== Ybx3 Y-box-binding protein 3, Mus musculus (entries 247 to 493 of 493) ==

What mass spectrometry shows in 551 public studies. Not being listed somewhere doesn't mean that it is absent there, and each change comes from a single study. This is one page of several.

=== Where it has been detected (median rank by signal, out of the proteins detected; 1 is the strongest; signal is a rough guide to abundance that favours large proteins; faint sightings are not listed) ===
- cerebral cortex  #3400 of 5300 (4 studies, 740 to 5600)
- kidney glomerulus  #4400 of 8800 (1 study)
- forebrain  #4500 of 7600 (1 study)
- MH22a cells  #4300 of 6300 (1 study)
- hippocampus  #4500 of 6600 (3 studies, 4000 to 4600)
- microglia  #4400 of 6300 (3 studies, 3600 to 5600)
- spinal cord macrophages  #5200 of 8400 (1 study)
- mammary xenograft tumor (Homo sapiens with Mus musculus)  #5100 of 8100 (1 study)
- MIN6 cells  #5400 of 8300 (1 study)
- primary neurons  #5900 of 9200 (1 study)

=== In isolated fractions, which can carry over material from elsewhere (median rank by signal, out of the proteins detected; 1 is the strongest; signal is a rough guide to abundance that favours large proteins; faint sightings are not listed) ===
- testis, 80S ribosomes  #29 of 1400 (1 study)
- pachytene/diplotene/diakinesis spermatocytes, chromatin  #99 of 2000 (1 study)
- dental epithelium, nucleus  #130 of 2000 (1 study)
- macrophages, ribosomes  #120 of 1400 (1 study)
- C2C12 cells, nucleus  #320 of 5800 (1 study)
- skeletal muscle, soluble fraction  #240 of 3100 (1 study)
- embryonic fibroblasts, chromatin gradient fraction 5  #100 of 570 (1 study)
- embryonic stem cells, nucleus  #380 of 6700 (1 study)
- retina photoreceptor segments, photoreceptor segments  #300 of 3000 (1 study)
- bone marrow, cytoplasm  #480 of 7300 (1 study)
- embryonic stem cells, cytosol  #360 of 3300 (1 study)
- iKras PDAC cells, RNA-bound proteins (OOPS interface)  #310 of 2200 (1 study)
- C2C12 cells, cytoplasm  #570 of 6900 (1 study)
- bone marrow, membranes  #670 of 8500 (1 study)
- C2C12 myotubes, culture medium  #260 of 1200 (1 study)
- skeletal muscle, insoluble fraction  #340 of 1800 (1 study)
- embryonic stem cells, nuclear extract  #420 of 2700 (1 study)
- neocortex, polysomes  #360 of 2000 (1 study)
- embryonic fibroblasts, chromatin gradient fraction 2  #370 of 1900 (1 study)
- retina outer nuclear layer, outer nuclear layer  #480 of 3200 (1 study)
- embryonic fibroblasts, chromatin gradient fraction 4  #380 of 1900 (1 study)
- stem cells, chromatin  #600 of 4300 (1 study)
- embryonic stem cells, acid-extracted histones  #330 of 1200 (1 study)
- skeletal muscle, cytosol  #380 of 1500 (1 study)
- hepatic stellate cells, cytosol  #550 of 3100 (1 study)
- J774 macrophages, light membranes  #600 of 3100 (1 study)
- embryonic stem cells, mitotic chromosomes  #600 of 3100 (1 study)
- bone marrow-derived dendritic cells, phagosomes  #550 of 2300 (1 study)
- iKras PDAC cells, OOPS organic phase  #600 of 2600 (1 study)
- gastrocnemius muscle, soluble fraction  #820 of 4300 (1 study)
- E0771 LM2 cells, plasma membrane  #760 of 3300 (1 study)
- embryonic fibroblasts, cytoplasm  #590 of 2000 (1 study)
- mesothelial cells, cytosol  #690 of 2600 (1 study)
- pluripotent stem cells, chromatin  #1000 of 5600 (1 study)
- tail tendon, soluble fraction  #730 of 2600 (1 study)
- 9091 pancreatic cancer cells, culture medium  #760 of 2700 (1 study)
- embryonic fibroblasts, membranes  #920 of 3700 (1 study)
- gonadal white adipocytes, culture medium  #1300 of 6900 (1 study)
- hepatic stellate cells, membranes  #960 of 3900 (1 study)
- frontal cortex, synaptosomes  #840 of 3000 (1 study)
- cancer-associated fibroblasts, culture medium  #960 of 3400 (1 study)
- embryonic stem cells, chromatin  #980 of 3500 (2 studies, 780 to 1200)
- small intestinal epithelial cells, cytosol  #1200 of 4900 (1 study)
- retina, membranes  #1200 of 4200 (1 study)
- kidney, nuclear extract  #2000 of 7200 (1 study)

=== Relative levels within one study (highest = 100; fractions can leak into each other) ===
- late 1-cell embryo 100, MII oocytes 56, late 2-cell embryo 11
- blastocyst 100, morula 36, late 1-cell embryo 33, MII oocytes 31, down to 4-cell embryo 4
- skeletal muscle 100, muscle-tendon junction 94, tendon 29
- BV-2 cells 100, cultured microglia 51, microglia 21
- cerebellum 100, hippocampus 32, cerebral cortex 29
- kidney 100, liver 87, brain 54
- skeletal muscle 100, small intestine 28, large intestine 19, heart 19, down to brain 5
- paw skin 100, sciatic nerve 7, dorsal root ganglion 5, dorsal spinal cord 1
- fractions of neural stem cells: cytosol 100, whole 53, nucleus 27
- fractions of 4T1 cells: blebbisomes 100, small extracellular vesicles 83, large extracellular vesicles 55, 2800 g pellet 46, down to motile vesicles 20

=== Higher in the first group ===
- mouse oocytes and preimplantation embryos; 8-cell embryo vs 4-cell embryo: 2.7x (n=3)
- primary B cells from mouse lymph nodes, activated in culture; LPS + IL-4 stimulation vs naive: 9.9x (n=3)
- primary B cells from mouse lymph nodes; activated vs naive: 9.3x (n=3)
- CD19+ B cells sorted from lymph nodes of adult C57BL/6 mice; LPS and IL-4 (24 h) vs naive: 5.8x (n=3)
- B cells purified from lymph nodes of adult C57BL/6 mice; anti-CD40 (40 h) vs naive: 3.1x (n=3)
- B cells purified from lymph nodes of adult C57BL/6 mice; anti-CD40 + IL-4 (40 h) vs naive: 4.4x (n=3)
- B cells purified from lymph nodes of adult C57BL/6 mice; anti-IgM (40 h) vs naive: 5.8x (n=3)
- B cells purified from lymph nodes of adult C57BL/6 mice; anti-IgM + anti-CD40 (40 h) vs naive: 6.7x (n=3); this study has 2 more such comparisons
- membrane fraction of bone marrow cells from INR leukemic mice co-cultured with bone marrow endothelial cells; Compound 27 Elovl1 inhibitor (7 days) vs vehicle: 2.2x (n=3)
- sorted CD45-intermediate B220-intermediate IgM-negative pro- and pre-B cell precursors from bone marrow of mice; leukemia with homozygous mutant IL7R vs control pro/pre-B cells: 1.7x (n=3)
- primary CD4+ T cells from mice transduced with an empty vector; CD3/CD28 activation for 24 h vs non-stimulated, empty vector: 1.6x (n=4)
- primary CD4+ T cells from mice transduced with an empty vector; CD3/CD28 activation for 48 h vs non-stimulated, empty vector: 1.7x (n=4)
- activated CD8+ T cells from mice; NAE1 knockout vs wild type: 1.6x (n=4)
- CD8+ T cells from wild-type mice; CD3/CD28 stimulation for 48 h vs not stimulated, Foxk1 knockout: 3.4x (n=4)
- astrocytes cultured from postnatal cerebral cortex of C57BL/6J mice; EGF + bFGF vs bFGF alone (10-day culture): 2.8x (n=4)
- cultured early preimplantation embryos of mice; MG132 (9 h) vs untreated (9 h): 4.9x (n=2)
- cortex of E15.5 mouse embryos; Yamanaka factor induction (i4F-NES) vs control: 3.2x (n=4)
- epiblast-like cells differentiated for 48 h from mouse J1 embryonic stem cells vs naive mouse J1 embryonic stem cells cultured in 2i/LIF; epiblast-like cells (48 h differentiation) vs naive embryonic stem cells, both wild type: 1.7x (n=3)
- medium conditioned for 24 h by gonadal white adipose tissue adipocytes from high-fat-diet-fed mice; medium from Atg7 knockout adipocytes vs medium from wild type adipocytes, both on high-fat diet: 1.9x (n=4)
- heart of young mice; cardiac-specific Cox10 knockout vs wild type: 1.4x (n=5)
- heart tissue of mice; Barth syndrome model vs wild type, both given solvent: 3.6x (n=3)
- hearts of mice; AAV wild-type Rbm20 vs PBS, in wild-type mice: 1.4x (n=4)
- RNA-crosslinked protein interface fraction (OOPS) of mouse iKras pancreatic ductal adenocarcinoma cells; Kras G12D induction (doxycycline 24 h) vs uninduced: 1.8x (n=6)
- organic phase (non-RNA-bound) protein fraction (OOPS) of mouse iKras pancreatic ductal adenocarcinoma cells; Kras G12D induction (doxycycline 24 h) vs uninduced: 1.7x (n=8)
- immortalized mouse macrophages (wild type); LPS (6 h) vs untreated: 1.5x (n=3)
- intestinal epithelial cells isolated from the colon of mice; wild-type Citrobacter rodentium infection vs uninfected: 2.5x (n=2)
- kidney of male mice; ischemia-reperfusion injury vs sham, both on control diet: 1.5x (n=3)
- mitochondria isolated from liver of adult C3H/HeJ mice; DEN-induced tumor vs saline-treated liver: 4.7x (n=8)
- mitochondria isolated from liver of adult C3H/HeJ mice; DEN-induced tumor vs nontumor tissue of DEN-treated mice: 3.1x (n=9)
- liver of BALB/c nude mice; SEKI melanoma xenograft cachexia vs tumour-free controls, males: 1.4x (n=2)
- liver of male C57BL/6 mice; CCl4 vs olive oil control: 1.6x (n=3)
- liver of mice; liver-specific Lonp1 knockout vs wild type: 2.9x (n=3)
- mouse oocytes and preimplantation embryos; morula vs 8-cell embryo: 3.4x (n=3)
- naive CD4+ T cells purified from spleens of mice; 24 h activation with anti-CD3/CD28 vs resting, young mice: quantified only in young activated (n=3)
- mouse NIH-3T3 fibroblasts; valinomycin vs vehicle: 3.5x (n=3)
- oocytes isolated from mouse ovaries; postnatal day 5 vs day 2: 5.2x (n=6)
- oocytes isolated from mouse ovaries; postnatal day 10 vs day 5: 1.6x (n=6)
- primary myoblasts isolated from mouse gastrocnemius muscle and expanded in culture; ERK inhibitor (24 h) vs DMSO: 1.9x (n=3)
- sciatic nerve of 4-week-old male mice; spared nerve injury vs sham surgery, 14 days after: 1.5x (n=6)
- flow-sorted splenic CD4+ T cells from Plasmodium chabaudi-infected mice at day 6 of infection; activated (CD11a-positive) vs control (CD11a-negative) CD4+ T cells, in wild-type mice: quantified only in WT activated (n=3)
- flow-sorted splenic CD4+ T cells from Plasmodium chabaudi-infected mice at day 6 of infection; activated (CD11a-positive) vs control (CD11a-negative) CD4+ T cells, in P2rx7 knockout mice: quantified only in P2rx7-/- activated (n=3)
- subcutaneous white adipose tissue of male C57BL/6J mice; cold (5 °C) vs thermoneutral (30 °C), 3 weeks: 1.7x (n=5)
- tears of adult female mice; corneal abrasion (18 h) vs basal, in Pax6+/+ mice: 1.9x (n=5)
- in vitro-expanded IL-17-producing γδ T cells from mouse lymph nodes; IL-1β and IL-23 (psoriatic) vs IL-7 alone (homeostatic): 1.8x (n=12)

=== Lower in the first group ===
- secreted proteins in concentrated culture supernatant of mouse 9091 pancreatic cancer cells; trametinib plus nintedanib (3 days) vs untreated: 2.4x (n=3)
- secreted proteins in concentrated culture supernatant of mouse 9091 pancreatic cancer cells; trametinib plus nintedanib (7 days) vs untreated: 2.7x (n=3)
- splenic B cells from Cd23-cre mice activated for 24 h on CD40L-expressing feeder cells with IL-4; Eif4a1 knockout vs wild type: 1.6x (n=3)
- splenic follicular B cells from mice, sorted and activated in culture with anti-IgM and IL-4 for 24 h; Myc knockout vs control: 1.6x (n=3)
- mouse Ba/F3 cells expressing FLT3-ITD with the insertion in the juxtamembrane domain; quizartinib (24 h) vs untreated: 1.9x (n=4)
- mouse Ba/F3 cells expressing FLT3-ITD with the insertion in the tyrosine kinase domain; quizartinib (24 h) vs untreated: 2.1x (n=4)
- blastocysts from C57BL/6J female x PWK/PhJ male mice, cultured in vitro from 8-cell embryos vs full-grown oocytes of C57BL/6J female mice; blastocyst vs full-grown oocyte: 2.1x (n=2)
- tibial bone marrow of adult male C57BL/6JCrl mice; adenine-induced chronic kidney disease vs control diet, both vehicle-treated: 1.5x (n=5)
- brain of C57BL/6J mice; 4 weeks vs 1 week of age: 7.8x (n=9)
- EpCAM+ colonic epithelial cells sorted from distal colon of C57BL/6 mice; C. rodentium-attached vs non-attached cells, CRM12 infection at 6 dpi: 2.1x (n=3)
- cultured mouse cells with mutant ZNG1 vs cultured mouse cells with wild-type ZNG1; ZNG1 mutant vs wild type, both with Beng50: 2.7x (n=4)
- cultured dorsal root ganglion explants of adult wild-type mice; oxaliplatin (50 uM, 48 h) vs vehicle: 2.5x (n=4)
- cultured dorsal root ganglion explants of adult wild-type mice; oxaliplatin (25 uM, 48 h) vs vehicle: 2.4x (n=4)
- mouse embryonic fibroblasts and early iPSC colonies during reprogramming with Yamanaka factors; CYLD-deficient vs wild-type, day 3 of reprogramming: 1.9x (n=3)
- mouse embryonic fibroblasts and early iPSC colonies during reprogramming with Yamanaka factors; CYLD-deficient vs wild-type, day 4 of reprogramming: 1.9x (n=3)
- cultured early preimplantation embryos of mice; untreated culture for 12 h vs 0 h: 4.1x (n=2)
- mouse CCE embryonic stem cells; Lsd1 knockout vs wild type: 1.4x (n=4)
- mouse embryonic stem cell-derived gastruloids; 72 h vs 0 h: 1.9x (n=3)
- mouse embryonic stem cell-derived gastruloids; 96 h vs 0 h: 1.5x (n=3)
- mouse embryonic stem cell-derived gastruloids; 120 h vs 0 h: 1.8x (n=3)
- neutrophils differentiated from mouse Hoxb8 cells for 4 days vs mouse Hoxb8 cell-derived progenitors, before differentiation; day 4 neutrophils vs day 0 progenitors, control cells: quantified only in d0 control (n=3)
- mini-gut organoids grown from mouse Lgr5+ intestinal stem cells in Matrigel; differentiated enterocyte-like state (Wnt inhibition with IWP-2) vs crypt-like state (Wnt stimulation with CHIR99021): 2.5x (n=3)
- mini-gut organoids grown in Matrigel from mouse Lgr5+ intestinal stem cells; differentiated (Wnt inhibition, IWP-2) vs crypt-like (Wnt stimulation, CHIR99021): 2.5x (n=3)
- late 2-cell embryos of B6D2F1 mice vs late 1-cell embryos of B6D2F1 mice; late 2-cell embryos vs late 1-cell embryos: 8.9x (n=2)
- mouse oocytes and preimplantation embryos; late 2-cell embryo vs late 1-cell embryo: 5.3x (n=3)
- cultured primary mouse mast cells; IL-4 vs untreated: 1.8x (n=4)
- cultured primary mouse mast cells; IgE and IL-4 vs untreated: 1.8x (n=4)
- cultured primary mouse mast cells; IgE and IL-33 vs untreated: 1.8x (n=4)
- cultured primary mouse mast cells; IL-4 and IL-33 vs untreated: 1.9x (n=4)
- cultured primary mouse mast cells; IgE, IL-4 and IL-33 vs untreated: 2.6x (n=4)
- NIH 3T3 mouse fibroblasts embedded in 3D collagen type I matrices; anoxia vs normoxia, both in stiff collagen matrix: 1.7x (n=3)
- oocytes isolated from mouse ovaries; postnatal day 15 vs day 10: 1.6x (n=6)
- fully grown oocytes of adult mice; metaphase I vs germinal vesicle stage: 2.7x (n=2)
- primary hepatocytes isolated from liver of adult male C57BL/6NTac mice and 2D-cultured vs liver of adult male C57BL/6NTac mice; 24 h 2D culture of primary hepatocytes vs whole liver: 1.8x (n=8)
- microvesicles isolated from culture medium of mouse RAW 264.7 macrophages; Mycobacterium abscessus infection vs uninfected: 2.1x (n=3)
- sorted blood reticulocytes of mice; Maea conditional knockout vs wild type: 1.4x (n=3)
- sorted blood reticulocytes of mice; Ube2h conditional knockout (Vav1-Cre) vs wild type: 1.4x (n=3)
- sorted blood reticulocytes of mice; Maea conditional knockout (Vav1-Cre) vs wild type: 1.4x (n=2)
- retina of Gpatch11 wild-type and mutant mice, total lysate (input); homozygous Gpatch11 exon 4 deletion mutant vs wild type: 1.5x (n=4)
- retinas of adult C57BL/6J mice; Rho P23H/WT retinitis pigmentosa model vs wild type: 1.5x (n=8)
- retina of dark-reared C57BL/6J mice at about postnatal day 37; rd10 retinal degeneration vs wild type, both dark-reared: 1.8x (n=4)
- retinas of young adult C57BL/6J mice raised in the dark until P28 then in cyclic light; rd10 retinal degeneration vs wild type: quantified only in wild-type (n=6)
- tibialis anterior skeletal muscle of adult mice; p300/CBP double knockout (day 3) vs wild type: 1.5x (n=3)
- tibialis anterior skeletal muscle of adult mice; p300/CBP double knockout (day 5) vs wild type: 2.1x (n=3)
- laser-microdissected type I fibers of soleus and tibialis anterior muscle from mice; homozygous R349P desmin knock-in vs wild type, type I fibers: 2x (n=3)
- spleen of C57BL/6J mice; 4 weeks vs 1 week of age: 1.7x (n=10)
- spleen of C57BL/6J mice; 8 weeks vs 4 weeks of age: 1.7x (n=10)
- superior mesenteric artery of 14-week-old mice; smooth muscle-specific LRP1 knockout vs wild type: quantified only in wild type (n=4)
- testis of 11-month-old male mice; human aromatase overexpression (AROM+) vs wild type: 2.5x (n=3)
- testis of six-week-old male C57 mice; NHWD870 (4 mg/kg, 3 weeks) vs untreated: 1.5x (n=3)

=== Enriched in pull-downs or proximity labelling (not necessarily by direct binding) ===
- alpha-TC1.6 mouse pancreatic alpha cells; SMNDC1 pull-down vs control pull-down: quantified only in SMNDC1 IP (n=2)
- beta-TC3 mouse pancreatic beta cells; SMNDC1 pull-down vs control pull-down: quantified only in SMNDC1 IP (n=2)
- RNA-bound peptides from brain cells of 12-week-old wild-type and R6/2 Huntington's disease model mice; UV cross-linked vs non-cross-linked, R6/2 model: quantified only in HD UV (n=5)
- affinity pull-downs from cultured mouse cells; FUS pull-down vs control pull-down: 3.9x (n=4)
- TurboID streptavidin pull-downs from mouse embryonic fibroblast cells; TurboID pull-down vs general negative control: 3.1x (n=5)
- nuclear extracts of mouse embryonic stem cells incubated with beads; Klf2 pull-down vs control pull-down: 2.7x (n=2, technical repeats)
- anti-FLAG pull-downs from Eif4a2-knockout mouse embryonic stem cells; FLAG-Eif4a2 isoform 1 pull-down vs empty FLAG vector: 29x (n=3)
- EU-RNA click-chemistry pull-downs from mouse embryonic stem cells; EU-labelled vs no-EU control, 0 h of NANOG degradation: quantified only in EU 0 h (n=3)
- EU-RNA click-chemistry pull-downs from mouse embryonic stem cells; EU-labelled vs no-EU control, 2 h of NANOG degradation: quantified only in EU 2 h (n=3)
- EU-RNA click-chemistry pull-downs from mouse embryonic stem cells; EU-labelled vs no-EU control, 6 h of NANOG degradation: quantified only in EU 6 h (n=3)
- anti-KLF5 and control IgG immunoprecipitations from mouse E14 embryonic stem cells; KLF5 antibody pull-down vs IgG control: quantified only in ESC KLF5 (n=3)
- anti-GFP pull-downs from mouse fibroblasts expressing EGFP-tagged bait; EGFP-Fis1 pull-down vs EGFP-OMP25 pull-down: 2.8x (n=3)
- oligo-dT pull-downs of mRNA-bound proteins from mouse mIMCD-3 cells; UV-crosslinked vs non-crosslinked oligo-dT pull-down, normoxia: 4.3x (n=4)
- oligo-dT pull-downs of mRNA-bound proteins from mouse mIMCD-3 cells; UV-crosslinked vs non-crosslinked oligo-dT pull-down, hypoxia: 7.4x (n=3)
- co-immunoprecipitations from mouse N2A cells expressing HA-tagged human SFPQ variants or empty vector; wild-type SFPQ pull-down vs empty vector: 3.9x (n=4)
- co-immunoprecipitations from mouse N2A cells expressing HA-tagged human SFPQ variants or empty vector; altSFPQ pull-down vs empty vector: 3.8x (n=4)
- co-immunoprecipitations from mouse N2A cells expressing HA-tagged human SFPQ variants or empty vector; NLS-truncated SFPQ pull-down vs empty vector: 3.7x (n=4)
- co-immunoprecipitations from mouse N2A cells expressing HA-tagged human SFPQ variants or empty vector; wild-type SFPQ pull-down vs empty vector, both under oxidative stress: 2.6x (n=4); this study has 2 more such comparisons
- sciatic nerve axoplasm of mice, pulled down with biotinylated RNA; B2 SINE 5' fragment RNA pull-down vs biotin-only pull-down: 7.7x (n=3)
- sciatic nerve axoplasm of mice, pulled down with biotinylated RNA; B2 SINE 3' fragment RNA pull-down vs biotin-only pull-down: 5.8x (n=3)
- anti-IgG and anti-ASZ1 immunoprecipitates from adult wild-type mouse testis; ASZ1 pull-down vs IgG control: quantified only in ASZ1 IP (n=2)

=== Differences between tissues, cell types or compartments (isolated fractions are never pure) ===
- extracellular vesicles from mouse 4T1 breast cancer cells; MoVes vs small EVs: 3.7x lower (n=3)
- extracellular vesicles from mouse 4T1 breast cancer cells; MoVes vs large EVs: 3.2x lower (n=3)
- Mus musculus bone marrow monocytes; CD11b-high vs CD11b-low precursors, both from control mice: 1.8x lower (n=4)
- Mus musculus; brain capillary fraction vs whole brain lysate: 1.6x lower (n=4)
- Mus musculus; isolated brain endothelial cells vs full brain tissue: 7.6x higher (n=4)
- Mus musculus; GFP-positive interneurons vs GFP-negative cells, both sham: 1.7x lower (n=6)
- Mus musculus; dorsal spinal cord vs dorsal root ganglia: 3.6x lower (n=6)
- Mus musculus; kidney vs brain: 1.8x higher (n=2)
- Mus musculus; Lgr5-high cells vs Lgr5-low cells: 1.7x higher (n=12)
- Mus musculus; liver vs brain: 1.6x higher (n=2)
- Mus musculus; mesangial cells vs endothelial cells: 1.9x lower (n=5)
- mouse neural stem cells; nucleus vs whole cell input: 2x lower (n=4)
- mouse neural stem cells; nucleus vs cytosol: 3.7x lower (n=4)
- Mus musculus; preCFU-E vs preMegE, both wild type: 1.9x higher (n=3)
- Mus musculus; outer nuclear layer vs photoreceptor segments, in control mice: 1.8x lower (n=6)
- soleus muscle of mice, dissected into parts; tendon vs central muscle: 3.1x lower (n=4)
- soleus muscle of mice, dissected into parts; tendon vs muscle-tendon junction: 3.1x lower (n=4)

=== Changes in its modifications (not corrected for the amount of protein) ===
- S126 phosphorylation (Q9JKB3): ULK1/ULK2 double knockout mouse embryonic fibroblasts; HBSS starvation (1 h) vs fed DMEM, in ULK1-re-expressing cells: 2x lower (n=5)
- S193 phosphorylation (Q9JKB3): quiescent primary lung fibroblasts from mice, grown to confluence in culture; 32 °C vs 37 °C, both in 350 mOsm/l medium: 1.3x higher (n=2)
- S195 and/or S196 phosphorylation (Q9JKB3): quiescent primary lung fibroblasts from mice, grown to confluence in culture; 32 °C vs 37 °C, both in 350 mOsm/l medium: 1.3x higher (n=2)
- S2 phosphorylation (Q9JKB3): mouse 3T3-L1 adipocytes differentiated in culture; TNF vs untreated, both insulin-stimulated: 2x higher (n=4)
- S2 phosphorylation (Q9JKB3): mouse 3T3-L1 adipocytes differentiated in culture; TNF vs untreated, both unstimulated: 1.8x higher (n=4)
- S2 phosphorylation (Q9JKB3): mouse Ba/F3 pro-B cells expressing JAK2; EPO vs untreated, wild-type JAK2: 1.7x lower (n=4)
- S2 phosphorylation (Q9JKB3): mouse Ba/F3 pro-B cells expressing JAK2; ruxolitinib and EPO vs EPO alone, wild-type JAK2: 1.5x higher (n=4)
- S2 phosphorylation (Q9JKB3): mouse Ba/F3 pro-B cells expressing JAK2 V617F; Ybx1 shRNA knockdown vs non-targeting shRNA: 2.1x higher (n=4)
- S2 phosphorylation (Q9JKB3): mouse NIH3T3 cell clones stably expressing human Erk1; day 3 vs day 1 after plating, wild-type Erk1: 1.8x lower (n=3)
- S328 phosphorylation (Q9JKB3): 3T3-L1 adipocytes differentiated in culture from fibroblasts; BCNU and auranofin (2 h) vs untreated, both stimulated with insulin: 1.6x higher (n=4)
- S328 phosphorylation (Q9JKB3): 3T3-L1 adipocytes differentiated in culture from fibroblasts; insulin stimulation vs no insulin, both untreated: 2.7x lower (n=4)
- S328 phosphorylation (Q9JKB3): mouse 3T3-L1 adipocytes differentiated in culture; insulin (100 nM, 10 min) vs no insulin, in control cells: 2.8x lower (n=6)
- S328 phosphorylation (Q9JKB3): mouse 3T3-L1 adipocytes differentiated in culture; insulin (100 nM, 10 min) vs no insulin, in dexamethasone-treated cells: 2.9x lower (n=4)
- S328 phosphorylation (Q9JKB3): mouse 3T3-L1 adipocytes differentiated in culture; insulin (100 nM, 10 min) vs no insulin, in MPQ-treated cells: 3.2x lower (n=4)
- S328 phosphorylation (Q9JKB3): mouse 3T3-L1 adipocytes differentiated in culture; insulin (100 nM, 10 min) vs no insulin, in antimycin A-treated cells: 1.8x lower (n=4); this study has 4 more such comparisons
- S328 phosphorylation (Q9JKB3): mouse Ba/F3 pro-B cells expressing JAK2; EPO vs untreated, wild-type JAK2: 2.1x higher (n=4)
- S328 phosphorylation (Q9JKB3): mouse Ba/F3 pro-B cells expressing JAK2; ruxolitinib and EPO vs EPO alone, wild-type JAK2: 1.5x lower (n=4)
- S328 phosphorylation (Q9JKB3): mouse Ba/F3 pro-B cells expressing JAK2 V617F; Ybx1 shRNA knockdown vs non-targeting shRNA: 4x higher (n=4)
- S328 phosphorylation (Q9JKB3): mouse Ba/F3 cells expressing FLT3-ITD with the insertion in the juxtamembrane domain; quizartinib (24 h) vs untreated: 26x lower (n=4)
- S328 phosphorylation (Q9JKB3): hippocampus of adult male C57BL/6N mice; pilocarpine-induced status epilepticus vs mock treatment, both 24 h after, diazepam given to both: 1.5x higher (n=4)
- S328 phosphorylation (Q9JKB3): liver of mice; long-acting glucagon analogue vs vehicle, chow diet: 1.8x higher (n=4)
- S328 phosphorylation (Q9JKB3): quiescent primary lung fibroblasts from mice, grown to confluence in culture; 32 °C vs 37 °C, both in 350 mOsm/l medium: 1.6x higher (n=2)
- S328 phosphorylation (Q9JKB3): muscle bundles of mice; compound 258 (2 h) vs vehicle (2 h): 4.6x higher (n=5)
- S328 phosphorylation (Q9JKB3): muscle bundles of mice; compound 258 (30 min) vs vehicle (30 min): 4.9x higher (n=5)
- S328 phosphorylation (Q9JKB3): mouse NIH3T3 cell clones stably expressing human Erk1; day 3 vs day 1 after plating, Erk1 R84H: 3.9x lower (n=3)
- S328 phosphorylation (Q9JKB3): mouse NIH3T3 cell clones stably expressing human Erk1; BVD-523 vs no inhibitor, wild-type Erk1, day 3: 2.7x lower (n=3)
- S328 phosphorylation (Q9JKB3): mouse NIH3T3 cell clones stably expressing human Erk1; BVD-523 vs no inhibitor, Erk1 R84S, day 3: 5.1x lower (n=3)
- S328 phosphorylation (Q9JKB3): isolated pancreatic islets of mice; norepinephrine (30 min) vs untreated: 1.5x lower (n=3)
- S33 phosphorylation (Q9JKB3): 3T3-L1 adipocytes differentiated in culture from fibroblasts; insulin stimulation vs no insulin, both untreated: 1.8x higher (n=4)
- S33 phosphorylation (Q9JKB3): mouse Ba/F3 pro-B cells expressing JAK2 V617F; Ybx1 shRNA knockdown vs non-targeting shRNA: 1.7x higher (n=4)
- S33 phosphorylation (Q9JKB3): mouse Ba/F3 cells expressing FLT3-ITD with the insertion in the tyrosine kinase domain; quizartinib (24 h) vs untreated: 4.2x lower (n=4)
- S33 phosphorylation (Q9JKB3): mouse embryonic stem cells (E14TG2a) differentiated towards epiblast-like cells; 1 h of epiblast-like cell induction vs untreated: 2.3x higher (n=4)
- S33 phosphorylation (Q9JKB3): mouse embryonic stem cells (E14TG2a) differentiated towards epiblast-like cells; 72 h of epiblast-like cell induction vs untreated: 2.4x higher (n=4)
- S33 phosphorylation (Q9JKB3): hippocampus of adult male C57BL/6N mice; pilocarpine-induced status epilepticus vs mock treatment, both 24 h after, diazepam given to both: 4.3x higher (n=4)
- S335 phosphorylation (Q9JKB3): quiescent primary lung fibroblasts from mice, grown to confluence in culture; 450 mOsm/l medium vs 350 mOsm/l control, both at 37 °C: 1.5x lower (n=2)
- S335 phosphorylation (Q9JKB3): quiescent primary lung fibroblasts from mice, grown to confluence in culture; 32 °C vs 37 °C, both in 350 mOsm/l medium: 1.7x lower (n=2)
- S335 phosphorylation (Q9JKB3): isogenic mouse Neuro-2a cells expressing human apoE; apoE4 vs apoE3 expression: 50x higher (n=3)
- S359 phosphorylation (Q9JKB3): mouse 3T3-L1 adipocytes differentiated in culture; insulin (100 nM, 10 min) vs no insulin, in control cells: 1.6x lower (n=6)
- S359 phosphorylation (Q9JKB3): mouse 3T3-L1 adipocytes differentiated in culture; chronic insulin vs untreated, both insulin-stimulated: 2x higher (n=4)
- S52 phosphorylation (Q9JKB3): mouse 3T3-L1 adipocytes differentiated in culture; chronic insulin vs untreated, both insulin-stimulated: 1.7x higher (n=4)
- S52 phosphorylation (Q9JKB3): mouse 3T3-L1 adipocytes differentiated in culture; TNF vs untreated, both insulin-stimulated: 2.1x higher (n=4)
- S52 phosphorylation (Q9JKB3): mouse Ba/F3 pro-B cells expressing JAK2 V617F; Ybx1 shRNA knockdown vs non-targeting shRNA: 2.6x higher (n=4)
- S52 phosphorylation (Q9JKB3): ULK1/ULK2 double knockout mouse embryonic fibroblasts; HBSS starvation (1 h) vs fed DMEM, in ULK1-re-expressing cells: 1.8x higher (n=5)
- S52 phosphorylation (Q9JKB3): Erk1-knockout, Erk2-null mouse embryonic stem cells expressing analogue-sensitive Erk2 Q103A and inducible cRAF-ErT2; 4OHT induction of cRAF-ErT2 (2 h) vs non-induced, both with DMSO: 2x lower (n=3)
- S52 phosphorylation (Q9JKB3): Erk1-knockout, Erk2-null mouse embryonic stem cells expressing analogue-sensitive Erk2 Q103A and inducible cRAF-ErT2; 1-NM-PP1 vs DMSO pretreatment, both with 4OHT induction: 1.9x higher (n=3)
- S52 phosphorylation (Q9JKB3): quiescent primary lung fibroblasts from mice, grown to confluence in culture; 450 mOsm/l medium vs 350 mOsm/l control, both at 37 °C: 1.4x lower (n=2)
- S52 phosphorylation (Q9JKB3): quiescent primary lung fibroblasts from mice, grown to confluence in culture; 32 °C vs 37 °C, both in 350 mOsm/l medium: 1.4x higher (n=2)
- S52 phosphorylation (Q9JKB3): mouse mammary tumour cells with a conditional p38a (Mapk14) allele, SILAC-labelled cultures, phosphopeptide-enriched; p38a deletion (4-hydroxytamoxifen) vs ethanol vehicle: 2.1x lower (n=7)
- T12 and/or T13 phosphorylation (Q9JKB3): mouse 3T3-L1 adipocytes differentiated in culture; chronic insulin vs untreated, both insulin-stimulated: 2x higher (n=4)
- T341 phosphorylation (Q9JKB3): quiescent primary lung fibroblasts from mice, grown to confluence in culture; 32 °C vs 37 °C, both in 350 mOsm/l medium: 1.5x lower (n=2)